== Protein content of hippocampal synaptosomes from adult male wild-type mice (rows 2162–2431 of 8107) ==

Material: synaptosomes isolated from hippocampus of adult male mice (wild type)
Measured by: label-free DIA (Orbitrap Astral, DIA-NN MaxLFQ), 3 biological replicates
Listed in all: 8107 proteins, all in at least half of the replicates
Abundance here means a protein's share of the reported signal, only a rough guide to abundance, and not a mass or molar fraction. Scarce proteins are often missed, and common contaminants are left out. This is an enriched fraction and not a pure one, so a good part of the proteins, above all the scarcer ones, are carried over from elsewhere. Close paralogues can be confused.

2162. Psmd4 26S proteasome non-ATPase regulatory subunit 4  40 ppm
2163. Ero1a ERO1-like protein alpha  40 ppm, usual location: endoplasmic reticulum and Golgi
2164. Eif2a Eukaryotic translation initiation factor 2A  40 ppm
2165. Sema7a Semaphorin-7A  40 ppm, usual location: cell membrane
2166. Sgta Small glutamine-rich tetratricopeptide repeat-containing protein alpha  40 ppm, usual location: cytoplasm and nucleus
2167. Psme1 Proteasome activator complex subunit 1  40 ppm
2168. Psmd5 26S proteasome non-ATPase regulatory subunit 5  39 ppm
2169. Pdcd10 Programmed cell death protein 10  39 ppm, usual location: cytoplasm and Golgi
2170. Appl2 DCC-interacting protein 13-beta  39 ppm, usual location: early endosome membrane and nucleus
2171. Rcn2 Reticulocalbin-2  39 ppm, usual location: endoplasmic reticulum
2172. Adprs ADP-ribosylhydrolase ARH3  39 ppm, usual location: nucleus and cytoplasm
2173. Mrps31 Small ribosomal subunit protein mS31  39 ppm, usual location: mitochondrion
2174. Srgap2 SLIT-ROBO Rho GTPase-activating protein 2  39 ppm, usual location: cell membrane and cell projection
2175. Gpaa1 GPI-anchor transamidase component GPAA1  39 ppm, usual location: endoplasmic reticulum
2176. Chordc1 Cysteine and histidine-rich domain-containing protein 1  39 ppm
2177. Slc12a4 Solute carrier family 12 member 4  39 ppm, usual location: cell membrane
2178. Dync1i2 Cytoplasmic dynein 1 intermediate chain 2  39 ppm, usual location: cytoplasm and cytoskeleton
2179. Chp1 Calcineurin B homologous protein 1  39 ppm, usual location: nucleus and cytoplasm
2180. Trim32 E3 ubiquitin-protein ligase TRIM32  39 ppm, usual location: cytoplasm
2181. Sars2 Serine--tRNA ligase, mitochondrial  39 ppm, usual location: mitochondrion
2182. Ndufaf2 NADH dehydrogenase [ubiquinone] 1 alpha subcomplex assembly factor 2  39 ppm, usual location: mitochondrion
2183. Tubg1 Tubulin gamma-1 chain  39 ppm, usual location: cytoplasm and cytoskeleton
2184. Ipo4 Importin-4  39 ppm, usual location: cytoplasm and nucleus
2185. Gba2 Non-lysosomal glucosylceramidase  39 ppm, usual location: endoplasmic reticulum and Golgi
2186. Nf1 Neurofibromin  39 ppm, usual location: nucleus and nucleolus
2187. Sec61b Protein transport protein Sec61 subunit beta  39 ppm, usual location: endoplasmic reticulum
2188. Nrn1 Neuritin  39 ppm, usual location: cell membrane and synapse
2189. Zzef1 Zinc finger ZZ-type and EF-hand domain-containing protein 1  39 ppm
2190. Ftl1 Ferritin light chain 1  39 ppm, usual location: cytoplasm and cytoplasmic vesicle
2191. Camkk1 Calcium/calmodulin-dependent protein kinase kinase 1  39 ppm, usual location: cytoplasm and nucleus
2192. Rab4a Ras-related protein Rab-4A  39 ppm, usual location: membrane and cytoplasm
2193. Ppp2r5a Serine/threonine-protein phosphatase 2A 56 kDa regulatory subunit alpha isoform  39 ppm, usual location: cytoplasm and nucleus
2194. Maip1 m-AAA protease-interacting protein 1, mitochondrial  39 ppm, usual location: mitochondrion
2195. Prpsap1 Phosphoribosyl pyrophosphate synthase-associated protein 1  39 ppm
2196. Tbcb Tubulin-folding cofactor B  39 ppm, usual location: cytoplasm and cytoskeleton
2197. Abracl Costars family protein ABRACL  38 ppm
2198. Tbc1d10b TBC1 domain family member 10B  38 ppm, usual location: cytoplasm
2199. Nwd2 NACHT and WD repeat domain-containing protein 2  38 ppm
2200. Dhrs7b Dehydrogenase/reductase SDR family member 7B  38 ppm, usual location: endoplasmic reticulum
2201. Stk25 Serine/threonine-protein kinase 25  38 ppm, usual location: cytoplasm and Golgi
2202. Pcbd1 Pterin-4-alpha-carbinolamine dehydratase  38 ppm, usual location: cytoplasm and nucleus
2203. Csde1 Cold shock domain-containing protein E1  38 ppm, usual location: cytoplasm and stress granule
2204. Slc6a9 Sodium- and chloride-dependent glycine transporter 1  38 ppm, usual location: cell membrane
2205. Rab23 Ras-related protein Rab-23  38 ppm, usual location: cell membrane and cytoplasm
2206. Ptn Pleiotrophin  38 ppm, usual location: secreted
2207. Chmp3 Charged multivesicular body protein 3  38 ppm, usual location: cytoplasm and cytosol
2208. Mesd LRP chaperone MESD  38 ppm, usual location: endoplasmic reticulum
2209. Prep Prolyl endopeptidase  38 ppm, usual location: cytoplasm
2210. Timm10 Mitochondrial import inner membrane translocase subunit Tim10  38 ppm, usual location: mitochondrion
2211. Pepd Xaa-Pro dipeptidase  38 ppm
2212. Cul2 Cullin-2  38 ppm, usual location: nucleus
2213. Tmem121b Transmembrane protein 121B  38 ppm
2214. Aldh1a1 Aldehyde dehydrogenase 1A1  38 ppm, usual location: cytoplasm and cytosol
2215. Pmm1 Phosphomannomutase 1  38 ppm, usual location: cytoplasm
2216. Rasgrf1 Ras-specific guanine nucleotide-releasing factor 1  38 ppm
2217. Gde1 Glycerophosphodiester phosphodiesterase 1  38 ppm, usual location: cell membrane and cytoplasmic vesicle membrane
2218. Vps25 Vacuolar protein-sorting-associated protein 25  38 ppm, usual location: cytoplasm and endosome membrane
2219. Rab31 Ras-related protein Rab-31  38 ppm, usual location: early endosome and Golgi
2220. Aimp1 Aminoacyl tRNA synthase complex-interacting multifunctional protein 1  38 ppm, usual location: nucleus and cytoplasm
2221. Pitpnm1 Membrane-associated phosphatidylinositol transfer protein 1  38 ppm, usual location: cytoplasm and Golgi
2222. Pdp1 [Pyruvate dehydrogenase [acetyl-transferring]]-phosphatase 1, mitochondrial  38 ppm, usual location: mitochondrion
2223. Trappc9 Trafficking protein particle complex subunit 9  38 ppm, usual location: Golgi and endoplasmic reticulum
2224. Setd7 Histone-lysine N-methyltransferase SETD7  38 ppm, usual location: nucleus and chromosome
2225. Usp46 Ubiquitin carboxyl-terminal hydrolase 46  38 ppm, usual location: cytoplasm
2226. H1-5 Histone H1.5  38 ppm, usual location: nucleus and chromosome
2227. Dym Dymeclin  38 ppm, usual location: cytoplasm and Golgi
2228. Gpr37 Prosaposin receptor GPR37  38 ppm, usual location: cell projection and dendrite
2229. Copb1 Coatomer subunit beta  38 ppm, usual location: cytoplasm and Golgi
2230. Tsg101 Tumor susceptibility gene 101 protein  38 ppm, usual location: cytoplasm and early endosome membrane
2231. Srm Spermidine synthase  38 ppm
2232. Abcb8 Mitochondrial potassium channel ATP-binding subunit  38 ppm, usual location: mitochondrion
2233. Numbl Numb-like protein  38 ppm, usual location: cytoplasm
2234. Mical3 [F-actin]-monooxygenase MICAL3  38 ppm, usual location: cytoplasm and cell cortex
2235. Cd180 CD180 antigen  38 ppm, usual location: cell membrane
2236. Cpne2 Copine-2  38 ppm, usual location: cytoplasm and nucleus
2237. Usp7 Ubiquitin carboxyl-terminal hydrolase 7  37 ppm, usual location: nucleus and cytoplasm
2238. Mtmr7 Phosphatidylinositol-3-phosphate phosphatase MTMR7  37 ppm, usual location: cytoplasm and endomembrane system
2239. Snta1 Alpha-1-syntrophin  37 ppm, usual location: cell membrane and sarcolemma
2240. Lman1 Protein ERGIC-53  37 ppm, usual location: endoplasmic reticulum and Golgi
2241. Sec13 Protein SEC13 homolog  37 ppm, usual location: cytoplasmic vesicle and copii-coated vesicle membrane
2242. Dock3 Dedicator of cytokinesis protein 3  37 ppm, usual location: cytoplasm
2243. Llgl1 Lethal(2) giant larvae protein homolog 1  37 ppm, usual location: early endosome membrane and Golgi
2244. Exd2 Exonuclease 3'-5' domain-containing protein 2  37 ppm, usual location: mitochondrion and nucleus
2245. Hecw1 E3 ubiquitin-protein ligase HECW1  37 ppm, usual location: cytoplasm
2246. Vwa8 von Willebrand factor A domain-containing protein 8  37 ppm, usual location: mitochondrion
2247. Prmt8 Protein arginine N-methyltransferase 8  37 ppm, usual location: cell membrane
2248. Psph Phosphoserine phosphatase  37 ppm, usual location: cytoplasm and cytosol
2249. Slc4a2 Anion exchange protein 2  37 ppm, usual location: apical cell membrane and basolateral cell membrane
2250. Elavl3 ELAV-like protein 3  37 ppm
2251. Slc1a1 Excitatory amino acid transporter 3  37 ppm, usual location: cell membrane and apical cell membrane
2252. Ddx39b Spliceosome RNA helicase Ddx39b  37 ppm, usual location: nucleus and cytoplasm
2253. Nudt7 Peroxisomal coenzyme A diphosphatase NUDT7  37 ppm, usual location: peroxisome
2254. Prrt3 Proline-rich transmembrane protein 3  37 ppm, usual location: membrane
2255. Vps52 Vacuolar protein sorting-associated protein 52 homolog  37 ppm, usual location: Golgi and endosome membrane
2256. Nck2 Cytoplasmic protein NCK2  37 ppm, usual location: cytoplasm and endoplasmic reticulum
2257. Hip1r Huntingtin-interacting protein 1-related protein  37 ppm, usual location: cytoplasm and perinuclear region
2258. Mrpl18 Large ribosomal subunit protein uL18m  37 ppm, usual location: mitochondrion
2259. Isyna1 Inositol-3-phosphate synthase 1  37 ppm, usual location: cytoplasm
2260. Hnrnpm Heterogeneous nuclear ribonucleoprotein M  37 ppm, usual location: nucleus
2261. Ubqln1 Ubiquilin-1  37 ppm, usual location: nucleus and cytoplasm
2262. Ppm1f Protein phosphatase 1F  37 ppm
2263. Gart Trifunctional purine biosynthetic protein adenosine-3  36 ppm
2264. Tmem14c Transmembrane protein 14C  36 ppm, usual location: mitochondrion
2265. GOLGA7B Golgin subfamily A member 7B  36 ppm, usual location: cell membrane and Golgi
2266. Eif5 Eukaryotic translation initiation factor 5  36 ppm, usual location: cytoplasm
2267. Uggt1 UDP-glucose:glycoprotein glucosyltransferase 1  36 ppm, usual location: endoplasmic reticulum
2268. Tbck TBC domain-containing protein kinase-like protein  36 ppm, usual location: cytoplasm and cytoskeleton
2269. Ythdc2 3'-5' RNA helicase YTHDC2  36 ppm, usual location: cytoplasm and perinuclear region
2270. Lypla1 Acyl-protein thioesterase 1  36 ppm, usual location: cytoplasm and cell membrane
2271. Dip2a Disco-interacting protein 2 homolog A  36 ppm, usual location: cell membrane and mitochondrion
2272. Arvcf Splicing regulator ARVCF  36 ppm, usual location: cell junction and adherens junction
2273. D430041D05Rik Uncharacterized protein  36 ppm
2274. Myef2 Myelin expression factor 2  36 ppm, usual location: nucleus
2275. Tiprl TIP41-like protein  36 ppm, usual location: cytoplasm
2276. Iars1 Isoleucine--tRNA ligase, cytoplasmic  36 ppm, usual location: cytoplasm and cytosol
2277. Epm2aip1 EPM2A-interacting protein 1  36 ppm, usual location: endoplasmic reticulum
2278. Abhd11 sn-1-specific diacylglycerol lipase ABHD11  36 ppm, usual location: mitochondrion
2279. Tbc1d15 TBC1 domain family member 15  36 ppm, usual location: cytoplasm
2280. Dctn4 Dynactin subunit 4  36 ppm, usual location: cytoplasm and cytoskeleton
2281. Mlycd Malonyl-CoA decarboxylase, mitochondrial  36 ppm, usual location: cytoplasm and mitochondrion
2282. Alad Delta-aminolevulinic acid dehydratase  36 ppm, usual location: cytoplasm and cytosol
2283. Kiaa1549 UPF0606 protein KIAA1549  36 ppm, usual location: membrane and cell projection
2284. Ngef Ephexin-1  36 ppm, usual location: cytoplasm and membrane
2285. Cdh20 Cadherin-20  36 ppm, usual location: cell membrane
2286. Xpo7 Exportin-7  36 ppm, usual location: cytoplasm and nucleus
2287. Rragb Ras-related GTP-binding protein B  36 ppm, usual location: cytoplasm and lysosome
2288. Dhx29 ATP-dependent RNA helicase DHX29  36 ppm, usual location: cytoplasm
2289. Blvrb Flavin reductase (NADPH)  36 ppm, usual location: cytoplasm
2290. Aplp2 Amyloid beta precursor like protein 2  36 ppm, usual location: cell membrane and nucleus
2291. Ist1 IST1 homolog  36 ppm, usual location: cytoplasmic vesicle and cytoplasm
2292. Tmem35a Novel acetylcholine receptor chaperone  36 ppm, usual location: peroxisome and cytoplasmic vesicle
2293. Magi2 Membrane-associated guanylate kinase, WW and PDZ domain-containing protein 2  36 ppm, usual location: cytoplasm and late endosome
2294. Cntn3 Contactin-3  36 ppm, usual location: cell membrane
2295. Sh3glb1 Endophilin-B1  36 ppm, usual location: cytoplasm and Golgi
2296. Gtpbp3 5-taurinomethyluridine-[tRNA] synthase subunit GTPB3, mitochondrial  36 ppm, usual location: mitochondrion
2297. Rap1gap Rap1 GTPase-activating protein 1  36 ppm, usual location: Golgi
2298. Coasy Bifunctional coenzyme A synthase  35 ppm, usual location: cytoplasm and mitochondrion
2299. Arl15 ADP-ribosylation factor-like protein 15  35 ppm
2300. Fxr1 RNA-binding protein FXR1  35 ppm, usual location: cytoplasm and cytoplasmic ribonucleoprotein granule
2301. Tenm4 Teneurin-4  35 ppm, usual location: cell membrane and cell projection
2302. Dip2b Disco-interacting protein 2 homolog B  35 ppm, usual location: cell projection and dendrite
2303. Sv2c Synaptic vesicle glycoprotein 2C  35 ppm, usual location: cytoplasmic vesicle and secretory vesicle
2304. Nae1 NEDD8-activating enzyme E1 regulatory subunit  35 ppm, usual location: cell membrane
2305. Hars1 Histidine--tRNA ligase, cytoplasmic  35 ppm, usual location: cytoplasm
2306. Gramd1b Protein Aster-B  35 ppm, usual location: endoplasmic reticulum and cell membrane
2307. Pdpr Pyruvate dehydrogenase phosphatase regulatory subunit, mitochondrial  35 ppm, usual location: mitochondrion
2308. Nisch Nischarin  35 ppm, usual location: cell membrane and cytoplasm
2309. Creld1 Protein disulfide isomerase Creld1  35 ppm, usual location: membrane
2310. Cpox Oxygen-dependent coproporphyrinogen-III oxidase, mitochondrial  35 ppm, usual location: mitochondrion
2311. Polr2c DNA-directed RNA polymerase II subunit RPB3  35 ppm, usual location: nucleus
2312. Rnmt mRNA cap guanine-N(7) methyltransferase  35 ppm, usual location: nucleus
2313. Sh3bgrl Adapter Sh3bgrl  35 ppm, usual location: cytoplasm and cytosol
2314. Chchd2 Coiled-coil-helix-coiled-coil-helix domain-containing protein 2  35 ppm, usual location: nucleus and mitochondrion
2315. Tmed4 Transmembrane emp24 domain-containing protein 4  35 ppm, usual location: endoplasmic reticulum
2316. Cnn3 Calponin-3  35 ppm
2317. Rab22a Ras-related protein Rab-22A  35 ppm, usual location: endosome membrane and cell membrane
2318. Cmtm4 CKLF-like MARVEL transmembrane domain-containing protein 4  35 ppm, usual location: membrane
2319. Wdr26 WD repeat-containing protein 26  35 ppm, usual location: cytoplasm and nucleus
2320. Adgrl3 Adhesion G protein-coupled receptor L3  35 ppm, usual location: cell membrane and postsynaptic cell membrane
2321. Vps13a Intermembrane lipid transfer protein VPS13A  35 ppm, usual location: mitochondrion and endoplasmic reticulum
2322. Kcnc1 Voltage-gated potassium channel KCNC1  35 ppm, usual location: cell membrane and cell projection
2323. Sec31a Protein transport protein Sec31A  35 ppm, usual location: cytoplasm and cytoplasmic vesicle
2324. Amer2 APC membrane recruitment protein 2  35 ppm, usual location: cell membrane
2325. Vac14 Protein VAC14 homolog  35 ppm, usual location: endosome membrane and microsome membrane
2326. Ephb2 Ephrin type-B receptor 2  35 ppm, usual location: cell membrane and cell projection
2327. Scrn3 Secernin-3  35 ppm
2328. Afg2a ATPase family gene 2 protein homolog A  35 ppm, usual location: cytoplasm and mitochondrion
2329. Akr1e2 1,5-anhydro-D-fructose reductase  35 ppm, usual location: cytoplasm
2330. Ptprg Receptor-type tyrosine-protein phosphatase gamma  35 ppm, usual location: membrane
2331. Matr3 Matrin-3  35 ppm, usual location: nucleus
2332. Ppfia2 Liprin-alpha-2  35 ppm, usual location: cytoplasm and cell surface
2333. Capn2 Calpain-2 catalytic subunit  34 ppm, usual location: cytoplasm and cell membrane
2334. Chid1 Chitinase domain-containing protein 1  34 ppm, usual location: secreted and lysosome
2335. Agl  34 ppm
2336. Atg7 Ubiquitin-like modifier-activating enzyme ATG7  34 ppm, usual location: cytoplasm and preautophagosomal structure
2337. Vps41 Vacuolar protein sorting-associated protein 41 homolog  34 ppm, usual location: endosome membrane and late endosome membrane
2338. Smyd5 Protein-lysine N-trimethyltransferase SMYD5  34 ppm, usual location: cytoplasm
2339. Dtna Dystrobrevin alpha  34 ppm, usual location: cytoplasm and synapse
2340. Upf1 Regulator of nonsense transcripts 1  34 ppm, usual location: cytoplasm and p-body
2341. Mmab Corrinoid adenosyltransferase MMAB  34 ppm, usual location: mitochondrion
2342. Kpna3 Importin subunit alpha-4  34 ppm, usual location: cytoplasm and nucleus
2343. Prmt5 Protein arginine N-methyltransferase 5  34 ppm, usual location: cytoplasm and nucleus
2344. Arsa Arylsulfatase A  34 ppm, usual location: endoplasmic reticulum and lysosome
2345. Tfrc Transferrin receptor protein 1  34 ppm, usual location: cell membrane and melanosome
2346. Pigk GPI-anchor transamidase  34 ppm, usual location: endoplasmic reticulum
2347. Htra2 Serine protease HTRA2, mitochondrial  34 ppm, usual location: mitochondrion
2348. Tardbp TAR DNA-binding protein 43  34 ppm, usual location: nucleus and cytoplasm
2349. Acyp1 Acylphosphatase-1  34 ppm
2350. Coq10a  34 ppm
2351. Eprs1 Bifunctional glutamate/proline--tRNA ligase  34 ppm, usual location: cytoplasm and cytosol
2352. Adam10 Disintegrin and metalloproteinase domain-containing protein 10  34 ppm, usual location: cell membrane and Golgi
2353. Gabra5 Gamma-aminobutyric acid receptor subunit alpha-5  34 ppm, usual location: postsynaptic cell membrane and cell membrane
2354. Nrp2 Neuropilin-2  34 ppm, usual location: membrane
2355. Scarb2 Lysosome membrane protein 2  34 ppm, usual location: lysosome
2356. Stx6 Syntaxin-6  34 ppm, usual location: Golgi and recycling endosome membrane
2357. Sparcl1 SPARC-like protein 1  34 ppm, usual location: secreted and extracellular space
2358. Ufsp2 Ufm1-specific protease 2  34 ppm, usual location: endoplasmic reticulum and cytoplasm
2359. Galnt14 Polypeptide N-acetylgalactosaminyltransferase 14  34 ppm, usual location: Golgi
2360. Nos1 Nitric oxide synthase 1  34 ppm, usual location: cell membrane and sarcolemma
2361. Cyld Ubiquitin carboxyl-terminal hydrolase CYLD  34 ppm, usual location: cytoplasm and perinuclear region
2362. Tusc3 Dolichyl-diphosphooligosaccharide--protein glycosyltransferase subunit TUSC3  34 ppm, usual location: endoplasmic reticulum
2363. Eif3a Eukaryotic translation initiation factor 3 subunit A  34 ppm, usual location: cytoplasm and cytoskeleton
2364. Aplp1 Amyloid beta precursor like protein 1  34 ppm, usual location: cell membrane and cytoplasm
2365. Stim2 Stromal interaction molecule 2  34 ppm, usual location: endoplasmic reticulum
2366. Coq3 Ubiquinone biosynthesis O-methyltransferase, mitochondrial  34 ppm, usual location: mitochondrion
2367. Eif3i Eukaryotic translation initiation factor 3 subunit I  34 ppm, usual location: cytoplasm
2368. Tmem223 Transmembrane protein 223  34 ppm, usual location: mitochondrion
2369. Coq6 Ubiquinone biosynthesis monooxygenase COQ6, mitochondrial  34 ppm, usual location: mitochondrion and Golgi
2370. Golgb1  34 ppm
2371. Sec16a Protein transport protein Sec16A  34 ppm, usual location: endoplasmic reticulum and Golgi
2372. Dhodh Dihydroorotate dehydrogenase (quinone), mitochondrial  34 ppm, usual location: mitochondrion
2373. Svop Synaptic vesicle 2-related protein  34 ppm, usual location: cytoplasmic vesicle and secretory vesicle
2374. Arhgef12 Rho guanine nucleotide exchange factor 12  34 ppm, usual location: cytoplasm and membrane
2375. Ubtf Nucleolar transcription factor 1  34 ppm, usual location: nucleus and nucleolus
2376. Ewsr1 RNA-binding protein EWS  34 ppm, usual location: nucleus and cytoplasm
2377. Nedd8 Ubiquitin-like protein NEDD8  34 ppm, usual location: nucleus
2378. Mpv17l Mpv17-like protein  34 ppm, usual location: peroxisome and cytoplasm
2379. Dap3 Small ribosomal subunit protein mS29  34 ppm, usual location: mitochondrion
2380. Mcee Methylmalonyl-CoA epimerase, mitochondrial  34 ppm, usual location: mitochondrion
2381. Fam171a2 Protein FAM171A2  34 ppm, usual location: membrane
2382. Cars1 Cysteine--tRNA ligase, cytoplasmic  34 ppm, usual location: cytoplasm
2383. Clvs1 Clavesin-1  34 ppm, usual location: Golgi and early endosome membrane
2384. Tmem68 DGAT1/2-independent enzyme synthesizing storage lipids  34 ppm, usual location: endoplasmic reticulum
2385. Ptgr3 Prostaglandin reductase-3  34 ppm, usual location: peroxisome
2386. Rap2c Ras-related protein Rap-2c  34 ppm, usual location: cytoplasm and recycling endosome membrane
2387. Uba5 Ubiquitin-like modifier-activating enzyme 5  34 ppm, usual location: cytoplasm and nucleus
2388. Mrps6 Small ribosomal subunit protein bS6m  33 ppm, usual location: mitochondrion
2389. Eif4b Eukaryotic translation initiation factor 4B  33 ppm
2390. Ppp6c Serine/threonine-protein phosphatase 6 catalytic subunit  33 ppm, usual location: mitochondrion and cytoplasm
2391. Rdh12 Retinol dehydrogenase 12  33 ppm
2392. Dpf1 Zinc finger protein neuro-d4  33 ppm, usual location: cytoplasm and nucleus
2393. Pgbd5 PiggyBac transposable element-derived protein 5  33 ppm, usual location: nucleus
2394. Arrb1 Beta-arrestin-1  33 ppm, usual location: cytoplasm and nucleus
2395. Eif3h Eukaryotic translation initiation factor 3 subunit H  33 ppm, usual location: cytoplasm
2396. Mrps9 Small ribosomal subunit protein uS9m  33 ppm, usual location: mitochondrion
2397. Rbx1 E3 ubiquitin-protein ligase RBX1  33 ppm, usual location: cytoplasm and nucleus
2398. Ankh Mineralization regulator ANKH  33 ppm, usual location: cell membrane
2399. Elac2 Zinc phosphodiesterase ELAC protein 2  33 ppm, usual location: mitochondrion and nucleus
2400. Rab9b Ras-related protein Rab-9B  33 ppm, usual location: cell membrane and cytoplasmic vesicle
2401. Map3k4 Mitogen-activated protein kinase kinase kinase 4  33 ppm, usual location: cytoplasm and perinuclear region
2402. Fam131b Protein FAM131B  33 ppm
2403. Slmap Sarcolemmal membrane-associated protein  33 ppm, usual location: cell membrane and sarcolemma
2404. Fam210a Protein FAM210A  33 ppm, usual location: membrane and mitochondrion
2405. Cacng2 Voltage-dependent calcium channel gamma-2 subunit  33 ppm, usual location: membrane and synapse
2406. Ptpmt1 Phosphatidylglycerophosphatase and protein-tyrosine phosphatase 1  33 ppm, usual location: mitochondrion
2407. Inpp5a Inositol polyphosphate-5-phosphatase A  33 ppm, usual location: cell membrane and cell projection
2408. Phpt1 14 kDa phosphohistidine phosphatase  33 ppm, usual location: cytoplasm
2409. Slc14a1 Urea transporter 1  33 ppm, usual location: cell membrane and basolateral cell membrane
2410. Gfm1 Elongation factor G, mitochondrial  33 ppm, usual location: mitochondrion
2411. Rab3gap1 Rab3 GTPase-activating protein catalytic subunit  33 ppm, usual location: cytoplasm and endoplasmic reticulum
2412. Ccdc90b Coiled-coil domain-containing protein 90B, mitochondrial  33 ppm, usual location: mitochondrion
2413. Sec23ip SEC23-interacting protein  33 ppm, usual location: cytoplasmic vesicle and copii-coated vesicle membrane
2414. Eif3f Eukaryotic translation initiation factor 3 subunit F  33 ppm, usual location: cytoplasm
2415. Emc3 ER membrane protein complex subunit 3  33 ppm, usual location: endoplasmic reticulum
2416. Lamtor1 Ragulator complex protein LAMTOR1  33 ppm, usual location: lysosome and late endosome membrane
2417. Spry4 Protein sprouty homolog 4  33 ppm, usual location: cytoplasm and cell projection
2418. Cnnm4 Metal transporter CNNM4  33 ppm, usual location: cell membrane
2419. Eif3l Eukaryotic translation initiation factor 3 subunit L  33 ppm, usual location: cytoplasm
2420. Pef1 Peflin  33 ppm, usual location: cytoplasm and endoplasmic reticulum
2421. Hcn2 Potassium/sodium hyperpolarization-activated cyclic nucleotide-gated channel 2  33 ppm, usual location: cell membrane
2422. Pmpcb Mitochondrial-processing peptidase subunit beta  33 ppm, usual location: mitochondrion
2423. Dad1 Dolichyl-diphosphooligosaccharide--protein glycosyltransferase subunit DAD1  33 ppm, usual location: endoplasmic reticulum
2424. Dnajb2 DnaJ homolog subfamily B member 2  33 ppm, usual location: cytoplasm and nucleus
2425. Crtac1 Cartilage acidic protein 1  33 ppm, usual location: secreted and extracellular space
2426. Bub3 Mitotic checkpoint protein BUB3  33 ppm, usual location: nucleus and chromosome
2427. Flna Filamin-A  33 ppm, usual location: cytoplasm and cell cortex
2428. Ankrd29  33 ppm
2429. Rps21 Small ribosomal subunit protein eS21  32 ppm, usual location: cytoplasm and cytosol
2430. Bpgm Bisphosphoglycerate mutase  32 ppm
2431. Map7d2 MAP7 domain-containing protein 2  32 ppm, usual location: cytoplasm and cytoskeleton